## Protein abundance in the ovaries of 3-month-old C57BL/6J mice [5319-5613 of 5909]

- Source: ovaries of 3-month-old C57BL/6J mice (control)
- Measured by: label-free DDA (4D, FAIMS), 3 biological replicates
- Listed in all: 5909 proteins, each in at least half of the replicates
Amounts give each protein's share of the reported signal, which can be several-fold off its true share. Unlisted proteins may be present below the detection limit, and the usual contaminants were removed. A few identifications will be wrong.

| gene | description | amount (ppm) |
| --- | --- | --- |
| Tor4a | Torsin-4A | 2.9 |
| Nlrp4a | NACHT, LRR and PYD domains-containing protein 4A | 2.9 |
| Cadm1 | Cell adhesion molecule 1 | 2.9 |
| Mif4gd | MIF4G domain-containing protein | 2.9 |
| Helb | DNA helicase B | 2.9 |
| Kri1 | Protein KRI1 homolog | 2.9 |
| Kalrn | Kalirin | 2.9 |
| Brd1 | Bromodomain-containing protein 1 | 2.9 |
| Rbm27 | RNA-binding protein 27 | 2.9 |
| Lhfpl2 | LHFPL tetraspan subfamily member 2 protein | 2.9 |
| Pard6b | Partitioning defective 6 homolog beta | 2.9 |
| Mrpl40 | Large ribosomal subunit protein mL40 | 2.9 |
| Mtcl2 | Microtubule cross-linking factor 2 | 2.9 |
| Apbb1ip | Amyloid beta A4 precursor protein-binding family B member 1-interacting protein | 2.9 |
| Lamc3 | Laminin subunit gamma-3 | 2.9 |
| Cda | Cytidine deaminase | 2.9 |
| Znf592 | Zinc finger protein 592 | 2.9 |
| Ubb | Polyubiquitin-B | 2.9 |
| Ciao3 | Cytosolic iron-sulfur assembly component 3 | 2.9 |
| Parp2 | Poly [ADP-ribose] polymerase 2 | 2.9 |
| St3gal4 | CMP-N-acetylneuraminate-beta-galactosamide-alpha-2,3-sialyltransferase 4 | 2.9 |
| Nfkbia | NF-kappa-B inhibitor alpha | 2.9 |
| Clasrp | CLK4-associating serine/arginine rich protein | 2.9 |
| Nars2 | Asparaginyl-tRNA synthetase | 2.8 |
| Robo2 | Roundabout homolog 2 | 2.8 |
| Ccdc91 | Coiled-coil domain-containing protein 91 | 2.8 |
| Rictor | Rapamycin-insensitive companion of mTOR | 2.8 |
| Gpm6a | Neuronal membrane glycoprotein M6-a | 2.8 |
| Nr2c2 | Nuclear receptor subfamily 2 group C member 2 | 2.8 |
| Usp11 | Ubiquitin carboxyl-terminal hydrolase 11 | 2.8 |
| Slc27a6 | Long-chain fatty acid transport protein 6 | 2.8 |
| Mbd2 | Methyl-CpG-binding domain protein 2 | 2.8 |
| Ddx20 | Probable ATP-dependent RNA helicase DDX20 | 2.8 |
| Itfg1 | T-cell immunomodulatory protein | 2.8 |
| Rbms2 | RNA-binding motif, single-stranded-interacting protein 2 | 2.8 |
| Aplf | Aprataxin and PNK-like factor | 2.8 |
| Pla2g6 | 85/88 kDa calcium-independent phospholipase A2 | 2.8 |
| Ctdspl2 | CTD small phosphatase-like protein 2 | 2.8 |
| Mtus1 | Microtubule-associated tumor suppressor 1 homolog | 2.8 |
| Smad5 | Mothers against decapentaplegic homolog 5 | 2.8 |
| Nrcam | Neuronal cell adhesion molecule | 2.8 |
| Mup2 | Major urinary protein 2 | 2.8 |
| Gfm2 | Ribosome-releasing factor 2, mitochondrial | 2.8 |
| Fosl2 | Fos-related antigen 2 | 2.8 |
| Med27 | Mediator of RNA polymerase II transcription subunit 27 | 2.8 |
| Ptprf | Receptor-type tyrosine-protein phosphatase F | 2.7 |
| Tbl1xr1 | F-box-like/WD repeat-containing protein TBL1XR1 | 2.7 |
| Nos3 | Nitric oxide synthase 3 | 2.7 |
| Gpc6 | Glypican-6 | 2.7 |
| Dxo | Decapping and exoribonuclease protein | 2.7 |
| Specc1 | Cytospin-B | 2.7 |
| Med12 | Mediator of RNA polymerase II transcription subunit 12 | 2.7 |
| Tmem115 | Transmembrane protein 115 | 2.7 |
| Bcr | Breakpoint cluster region protein | 2.7 |
| Dph7 | Diphthine methyltransferase | 2.7 |
| Pomt1 | Protein O-mannosyl-transferase 1 | 2.7 |
| Upp1 | Uridine phosphorylase 1 | 2.7 |
| Itfg2 | KICSTOR complex protein ITFG2 | 2.7 |
| Lyar | Cell growth-regulating nucleolar protein | 2.7 |
| Cfp | Properdin | 2.7 |
| Peak1 | Inactive tyrosine-protein kinase PEAK1 | 2.7 |
| Anks1a | Ankyrin repeat and SAM domain-containing protein 1A | 2.7 |
| Uxs1 | UDP-glucuronic acid decarboxylase 1 | 2.7 |
| Marchf6 | E3 ubiquitin-protein ligase MARCHF6 | 2.7 |
| Lipt1 | Lipoyl amidotransferase LIPT1, mitochondrial | 2.7 |
| Sars2 | Serine--tRNA ligase, mitochondrial | 2.7 |
| Pomk | Protein O-mannose kinase | 2.7 |
| Aatf | Protein AATF | 2.7 |
| Atf7ip | Activating transcription factor 7-interacting protein 1 | 2.6 |
| Arhgef18 | Rho guanine nucleotide exchange factor 18 | 2.6 |
| Scaf1 | Splicing factor, arginine/serine-rich 19 | 2.6 |
| Sipa1l1 | Signal-induced proliferation-associated 1-like protein 1 | 2.6 |
| Cep97 | Centrosomal protein of 97 kDa | 2.6 |
| Crppa | D-ribitol-5-phosphate cytidylyltransferase | 2.6 |
| Cep152 | Centrosomal protein of 152 kDa | 2.6 |
| Ift56 | Intraflagellar transport protein 56 | 2.6 |
| Abl2 | Tyrosine-protein kinase ABL2 | 2.6 |
| Smc5 | Structural maintenance of chromosomes protein 5 | 2.6 |
| Pgam2 | Phosphoglycerate mutase 2 | 2.6 |
| Cfap298 | Cilia- and flagella-associated protein 298 | 2.6 |
| P01657 | Ig kappa chain V-III region PC 2413 | 2.6 |
| Suz12 | Polycomb protein Suz12 | 2.6 |
| Padi2 | Protein-arginine deiminase type-2 | 2.6 |
| Rere | Arginine-glutamic acid dipeptide repeats protein | 2.6 |
| Nanp | N-acylneuraminate-9-phosphatase | 2.6 |
| Trex1 | Three-prime repair exonuclease 1 | 2.6 |
| Gtf2h4 | General transcription factor IIH subunit 4 | 2.6 |
| Clk3 | Dual specificity protein kinase CLK3 | 2.6 |
| Agpat4 | 1-acyl-sn-glycerol-3-phosphate acyltransferase delta | 2.6 |
| Spen | Msx2-interacting protein | 2.5 |
| Ring1 | E3 ubiquitin-protein ligase RING1 | 2.5 |
| Vsig10 | V-set and immunoglobulin domain-containing protein 10 | 2.5 |
| Dnttip1 | Deoxynucleotidyltransferase terminal-interacting protein 1 | 2.5 |
| Znf800 | Zinc finger protein 800 | 2.5 |
| Rpe | Ribulose-phosphate 3-epimerase | 2.5 |
| P01630 | Ig kappa chain V-II region 7S34.1 | 2.5 |
| Ubap1 | Ubiquitin-associated protein 1 | 2.5 |
| Bcl2 | Apoptosis regulator Bcl-2 | 2.5 |
| Atg2b | Autophagy-related protein 2 homolog B | 2.5 |
| Ern1 | Serine/threonine-protein kinase/endoribonuclease IRE1 | 2.5 |
| Shroom2 | Protein Shroom2 | 2.5 |
| Tdp1 | Tyrosyl-DNA phosphodiesterase 1 | 2.5 |
| Eno2 | Gamma-enolase | 2.5 |
| Znf516 | Zinc finger protein 516 | 2.5 |
| Arhgap45 | Rho GTPase-activating protein 45 | 2.5 |
| Rcsd1 | CapZ-interacting protein | 2.5 |
| Yju2 | Splicing factor YJU2 | 2.5 |
| Ncor1 | Nuclear receptor corepressor 1 | 2.5 |
| Slc7a6 | Y+L amino acid transporter 2 | 2.5 |
| Tuba8 | Tubulin alpha-8 chain | 2.5 |
| Clic6 | Chloride intracellular channel protein 6 | 2.4 |
| Sash1 | SAM and SH3 domain-containing protein 1 | 2.4 |
| Hebp1 | Heme-binding protein 1 | 2.4 |
| Ghdc | GH3 domain-containing protein | 2.4 |
| Mast4 | Microtubule-associated serine/threonine-protein kinase 4 | 2.4 |
| Ankrd52 | Serine/threonine-protein phosphatase 6 regulatory ankyrin repeat subunit C | 2.4 |
| Ezh1 | Histone-lysine N-methyltransferase EZH1 | 2.4 |
| Nbea | Neurobeachin | 2.4 |
| Kcnab2 | Voltage-gated potassium channel subunit beta-2 | 2.4 |
| Map3k7 | Mitogen-activated protein kinase kinase kinase 7 | 2.4 |
| Pde8a | High affinity cAMP-specific and IBMX-insensitive 3',5'-cyclic phosphodiesterase 8A | 2.4 |
| Llph | Protein LLP homolog | 2.4 |
| Tlcd1 | TLC domain-containing protein 1 | 2.4 |
| Bcl7b | B-cell CLL/lymphoma 7 protein family member B | 2.4 |
| Add2 | Beta-adducin | 2.4 |
| Kbtbd11 | Kelch repeat and BTB domain-containing protein 11 | 2.4 |
| Ptprs | Receptor-type tyrosine-protein phosphatase S | 2.4 |
| Nfya | Nuclear transcription factor Y subunit alpha | 2.4 |
| Lpin1 | Phosphatidate phosphatase LPIN1 | 2.4 |
| Zdhhc20 | Palmitoyltransferase ZDHHC20 | 2.4 |
| Mbd1 | Methyl-CpG-binding domain protein 1 | 2.4 |
| Snrk | SNF-related serine/threonine-protein kinase | 2.4 |
| Tcaf1 | TRPM8 channel-associated factor 1 | 2.4 |
| Dnm3 | Dynamin-3 | 2.4 |
| Zfp62 | Zinc finger protein 62 | 2.4 |
| Clcn3 | H(+)/Cl(-) exchange transporter 3 | 2.3 |
| Slc2a1 | Solute carrier family 2, facilitated glucose transporter member 1 | 2.3 |
| Eepd1 | Endonuclease/exonuclease/phosphatase family domain-containing protein 1 | 2.3 |
| Phf8 | Histone lysine demethylase PHF8 | 2.3 |
| Clec14a | C-type lectin domain family 14 member A | 2.3 |
| Ammecr1 | Nuclear protein AMMECR1 | 2.3 |
| Sirt1 | NAD-dependent protein deacetylase sirtuin-1 | 2.3 |
| Inhbb | Inhibin beta B chain | 2.3 |
| Trafd1 | TRAF-type zinc finger domain-containing protein 1 | 2.3 |
| Cd2bp2 | CD2 antigen cytoplasmic tail-binding protein 2 | 2.3 |
| Ca13 | Carbonic anhydrase 13 | 2.3 |
| Rmnd1 | Required for meiotic nuclear division protein 1 homolog | 2.3 |
| Ifih1 | Interferon-induced helicase C domain-containing protein 1 | 2.3 |
| Dync2li1 | Cytoplasmic dynein 2 light intermediate chain 1 | 2.3 |
| B9d2 | B9 domain-containing protein 2 | 2.3 |
| Derl3 | Derlin-3 | 2.3 |
| Sike1 | Suppressor of IKBKE 1 | 2.3 |
| Ibtk | Inhibitor of Bruton tyrosine kinase | 2.3 |
| Ndufaf6 | NADH dehydrogenase (ubiquinone) complex I, assembly factor 6 | 2.3 |
| Ing4 | Inhibitor of growth protein 4 | 2.3 |
| Steep1 | STING ER exit protein | 2.3 |
| Loxl1 | Lysyl oxidase homolog 1 | 2.3 |
| Cln5 | Bis(monoacylglycero)phosphate synthase CLN5 | 2.3 |
| Fgf1 | Fibroblast growth factor 1 | 2.3 |
| Tnrc6b | Trinucleotide repeat-containing gene 6B protein | 2.3 |
| Ipo13 | Importin-13 | 2.3 |
| Repin1 | DNA-binding protein REPIN1 | 2.3 |
| Smarcal1 | SWI/SNF-related matrix-associated actin-dependent regulator of chromatin subfamily A-like protein 1 | 2.3 |
| Adam17 | Disintegrin and metalloproteinase domain-containing protein 17 | 2.2 |
| Egfl7 | Epidermal growth factor-like protein 7 | 2.2 |
| Arb2a | Cotranscriptional regulator ARB2A | 2.2 |
| Desi1 | Desumoylating isopeptidase 1 | 2.2 |
| Pak4 | Serine/threonine-protein kinase PAK 4 | 2.2 |
| Klc3 | Kinesin light chain 3 | 2.2 |
| Adcy6 | Adenylate cyclase type 6 | 2.2 |
| Tmem259 | Membralin | 2.2 |
| Fam168a | Protein FAM168A | 2.2 |
| Zfyve21 | Zinc finger FYVE domain-containing protein 21 | 2.2 |
| Mrps15 | Small ribosomal subunit protein uS15m | 2.2 |
| Sirpa | Tyrosine-protein phosphatase non-receptor type substrate 1 | 2.2 |
| Borcs5 | BLOC-1-related complex subunit 5 | 2.2 |
| Hira | Protein HIRA | 2.2 |
| Ces2e | Pyrethroid hydrolase Ces2e | 2.2 |
| Cyp4b1 | Cytochrome P450 4B1 | 2.2 |
| Col7a1 | Collagen alpha-1(VII) chain | 2.2 |
| Atn1 | Atrophin-1 | 2.2 |
| Gna12 | Guanine nucleotide-binding protein subunit alpha-12 | 2.2 |
| Rbl2 | Retinoblastoma-like protein 2 | 2.2 |
| Haus7 | HAUS augmin-like complex subunit 7 | 2.2 |
| Smyd2 | N-lysine methyltransferase SMYD2 | 2.2 |
| Oas1d | Inactive 2'-5'-oligoadenylate synthase 1D | 2.2 |
| Fbxl20 | F-box/LRR-repeat protein 20 | 2.2 |
| Nme4 | Nucleoside diphosphate kinase, mitochondrial | 2.2 |
| Cfap36 | Cilia- and flagella-associated protein 36 | 2.2 |
| Ap4m1 | AP-4 complex subunit mu-1 | 2.2 |
| Ubr3 | E3 ubiquitin-protein ligase UBR3 | 2.1 |
| Ift52 | Intraflagellar transport protein 52 homolog | 2.1 |
| Borcs7 | BLOC-1-related complex subunit 7 | 2.1 |
| Sdhaf2 | Succinate dehydrogenase assembly factor 2, mitochondrial | 2.1 |
| Mlh1 | DNA mismatch repair protein Mlh1 | 2.1 |
| Slc17a5 | Sialin | 2.1 |
| Heatr5a | HEAT repeat-containing protein 5A | 2.1 |
| Morc3 | MORC family CW-type zinc finger protein 3 | 2.1 |
| Scyl3 | Protein-associating with the carboxyl-terminal domain of ezrin | 2.1 |
| Ckmt1 | Creatine kinase U-type, mitochondrial | 2.1 |
| Tgfbrap1 | Transforming growth factor-beta receptor-associated protein 1 | 2.1 |
| Adgrl2 | Adhesion G protein-coupled receptor L2 | 2.1 |
| Klhl11 | Kelch-like protein 11 | 2.1 |
| Mrpl14 | Large ribosomal subunit protein uL14m | 2.1 |
| Dhcr24 | Delta(24)-sterol reductase | 2.1 |
| Smarcad1 | SWI/SNF-related matrix-associated actin-dependent regulator of chromatin subfamily A containing DEAD/H box 1 | 2.1 |
| Bcar1 | Breast cancer anti-estrogen resistance protein 1 | 2.1 |
| Vhl | von Hippel-Lindau disease tumor suppressor | 2.1 |
| Rgs3 | Regulator of G-protein signaling 3 | 2.1 |
| Pias4 | E3 SUMO-protein ligase PIAS4 | 2.1 |
| Ctu2 | Cytoplasmic tRNA 2-thiolation protein 2 | 2 |
| Tapbpl | Tapasin-related protein | 2 |
| Tyw5 | tRNA wybutosine-synthesizing protein 5 | 2 |
| Nek2 | Serine/threonine-protein kinase Nek2 | 2 |
| Ppp3cb | Serine/threonine-protein phosphatase 2B catalytic subunit beta isoform | 2 |
| Cyp4f14 | Leukotriene-B4 omega-hydroxylase 3 | 2 |
| Pm20d2 | Xaa-Arg dipeptidase | 2 |
| Mras | Ras-related protein M-Ras | 2 |
| Arrdc1 | Arrestin domain-containing protein 1 | 2 |
| Ppm1l | Protein phosphatase 1L | 2 |
| Bin2 | Bridging integrator 2 | 2 |
| Patz1 | POZ (BTB) and AT hook-containing zinc finger 1 | 2 |
| Vcam1 | Vascular cell adhesion protein 1 | 2 |
| Usf1 | Upstream stimulatory factor 1 | 2 |
| Fiz1 | Flt3-interacting zinc finger protein 1 | 2 |
| Prkca | Protein kinase C alpha type | 2 |
| Tor3a | Torsin-3A | 2 |
| Prepl | Prolyl endopeptidase-like | 2 |
| Egln1 | Egl nine homolog 1 | 2 |
| Med17 | Mediator of RNA polymerase II transcription subunit 17 | 2 |
| Dhx8 | ATP-dependent RNA helicase DHX8 | 2 |
| Atp2a3 | Sarcoplasmic/endoplasmic reticulum calcium ATPase 3 | 2 |
| H2-T23 | H-2 class I histocompatibility antigen, D-37 alpha chain | 2 |
| Rarres2 | Retinoic acid receptor responder protein 2 | 2 |
| Syt1 | Synaptotagmin-1 | 2 |
| Braf | Serine/threonine-protein kinase B-raf | 2 |
| Adarb1 | Double-stranded RNA-specific editase 1 | 1.9 |
| Nectin3 | Nectin-3 | 1.9 |
| Ranbp6 | Ran-binding protein 6 | 1.9 |
| Atl1 | Atlastin-1 | 1.9 |
| Wdr19 | WD repeat-containing protein 19 | 1.9 |
| Lrch2 | Leucine-rich repeat and calponin homology domain-containing protein 2 | 1.9 |
| Msh3 | DNA mismatch repair protein Msh3 | 1.9 |
| Kin | DNA/RNA-binding protein KIN17 | 1.9 |
| Sfrp1 | Secreted frizzled-related protein 1 | 1.9 |
| Map4k3 | Mitogen-activated protein kinase kinase kinase kinase 3 | 1.9 |
| Papln | Papilin | 1.9 |
| Uri1 | Unconventional prefoldin RPB5 interactor | 1.9 |
| Gpr89 | Golgi pH regulator | 1.9 |
| Osbpl2 | Oxysterol-binding protein-related protein 2 | 1.9 |
| Eif2ak4 | eIF-2-alpha kinase GCN2 | 1.9 |
| Pus7l | Pseudouridylate synthase PUS7L | 1.9 |
| Mertk | Tyrosine-protein kinase Mer | 1.9 |
| Nab1 | NGFI-A-binding protein 1 | 1.9 |
| Kdm1b | Lysine-specific histone demethylase 1B | 1.9 |
| Phc3 | Polyhomeotic-like protein 3 | 1.9 |
| Man2a2 | Alpha-mannosidase 2x | 1.9 |
| Asb6 | Ankyrin repeat and SOCS box protein 6 | 1.9 |
| Prrc2b | Protein PRRC2B | 1.9 |
| Ppp4r3b | Serine/threonine-protein phosphatase 4 regulatory subunit 3B | 1.8 |
| Pkp2 | Plakophilin-2 | 1.8 |
| Pex12 | Peroxisome assembly protein 12 | 1.8 |
| Terf1 | Telomeric repeat-binding factor 1 | 1.8 |
| Mrpl35 | Large ribosomal subunit protein bL35m | 1.8 |
| Ift57 | Intraflagellar transport protein 57 homolog | 1.8 |
| N4bp2l2 | NEDD4-binding protein 2-like 2 | 1.8 |
| Eps8l2 | Epidermal growth factor receptor kinase substrate 8-like protein 2 | 1.8 |
| Pycr1 | Pyrroline-5-carboxylate reductase 1, mitochondrial | 1.8 |
| Slfn9 | Schlafen family member 9 | 1.8 |
| Arrb2 | Beta-arrestin-2 | 1.8 |
| Taf6l | TAF6-like RNA polymerase II p300/CBP-associated factor-associated factor 65 kDa subunit 6L | 1.8 |
| Miox | Inositol oxygenase | 1.8 |
| Slc38a9 | Neutral amino acid transporter 9 | 1.8 |
| Tnfaip8 | Tumor necrosis factor alpha-induced protein 8 | 1.8 |
| Unc45b | Protein unc-45 homolog B | 1.8 |
| Nagpa | N-acetylglucosamine-1-phosphodiester alpha-N-acetylglucosaminidase | 1.8 |
| Aagab | Alpha- and gamma-adaptin-binding protein p34 | 1.8 |
| Hmgcr | 3-hydroxy-3-methylglutaryl-coenzyme A reductase | 1.8 |
| Mib2 | E3 ubiquitin-protein ligase MIB2 | 1.8 |
| Prr12 | Proline-rich protein 12 | 1.8 |
| Slc25a28 | Mitoferrin-2 | 1.8 |
| Tmem177 | Transmembrane protein 177 | 1.8 |
| Zfp28 | Zinc finger protein 28 | 1.8 |
| Phyhd1 | Phytanoyl-CoA dioxygenase domain-containing protein 1 | 1.8 |
| Arhgef25 | Rho guanine nucleotide exchange factor 25 | 1.8 |
| Slc35a2 | UDP-galactose translocator | 1.8 |
| Dennd1b | DENN domain-containing protein 1B | 1.8 |
| Tmf1 | TATA element modulatory factor | 1.8 |
| Dnajb12 | DnaJ homolog subfamily B member 12 | 1.7 |
| Kif4 | Chromosome-associated kinesin KIF4 | 1.7 |
| Arhgap6 | Rho GTPase-activating protein 6 | 1.7 |
| Fli1 | Friend leukemia integration 1 transcription factor | 1.7 |
| Atm | Serine-protein kinase ATM | 1.7 |
| Cdk12 | Cyclin-dependent kinase 12 | 1.7 |
| Arid4a | AT-rich interactive domain-containing protein 4A | 1.7 |